== TATDN3 (TatD DNase domain containing 3), Sus scrofa [ENSSSCP00000016531] ==

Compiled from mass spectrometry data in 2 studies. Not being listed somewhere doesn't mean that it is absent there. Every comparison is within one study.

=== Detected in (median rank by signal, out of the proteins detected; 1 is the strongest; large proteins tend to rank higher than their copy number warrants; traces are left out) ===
right ventricle	#3400 of 5000 (1 study)
left atrium	#3500 of 5200 (1 study)
pancreatic ductal organoids	#5200 of 8300 (1 study)